== CTHT_0053750 UTP--glucose-1-phosphate uridylyltransferase, Chaetomium thermophilum [G0SBJ0] ==

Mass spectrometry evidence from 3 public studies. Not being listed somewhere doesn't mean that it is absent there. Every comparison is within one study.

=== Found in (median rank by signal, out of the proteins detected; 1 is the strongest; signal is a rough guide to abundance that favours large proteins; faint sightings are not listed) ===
* mycelium  #24 of 3700 (1 study)
* cultured cells  #180 of 5000 (1 study)

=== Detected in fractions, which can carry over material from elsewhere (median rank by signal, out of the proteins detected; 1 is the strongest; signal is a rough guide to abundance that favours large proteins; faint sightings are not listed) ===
* cultured cells, high-molecular-weight SEC fractions  #49 of 3000 (1 study)